Title: Stratifin (SFN), Canis lupus [F1PQ93]

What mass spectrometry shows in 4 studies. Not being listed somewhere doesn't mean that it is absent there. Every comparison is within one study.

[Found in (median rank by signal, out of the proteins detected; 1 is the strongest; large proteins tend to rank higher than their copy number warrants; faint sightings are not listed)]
  SI-6 cells (Canis lupus familiaris with Influenza A virus); no. 56 of 1300 (1 study)
  MDCK cells (Canis lupus familiaris with Influenza A virus); no. 76 of 1300 (1 study)
  mammary tumor; no. 1100 of 2000 (1 study)

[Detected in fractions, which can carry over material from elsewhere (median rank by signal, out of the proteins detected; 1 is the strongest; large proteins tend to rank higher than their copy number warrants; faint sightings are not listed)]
  MDCK cells, extracellular vesicles; no. 110 of 680 (2 studies, 67 to 160)